At2g01070, Lung seven transmembrane receptor family protein, Arabidopsis thaliana

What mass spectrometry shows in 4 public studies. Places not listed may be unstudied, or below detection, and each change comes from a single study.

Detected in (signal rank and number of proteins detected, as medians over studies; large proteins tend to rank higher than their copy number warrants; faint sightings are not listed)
- whole plant [no. 3000 of 7700 (2 studies, 1700 to 4400)]

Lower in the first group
- Cvi-0 vs Col-0, imbibed seeds, polysomal fraction — seeds of Arabidopsis thaliana accession Cvi-0 vs seeds of Arabidopsis thaliana accession Col-0 — 3.2× (n=3)

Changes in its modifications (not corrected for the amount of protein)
- K477 ubiquitination (K-ε-GG) (AT2G01070): dexamethasone (10 µM, 6 h, VND7 induction) vs mock, in VND7-VP16-GR line — 10-day-old Arabidopsis thaliana seedlings — 1.7× higher (n=4)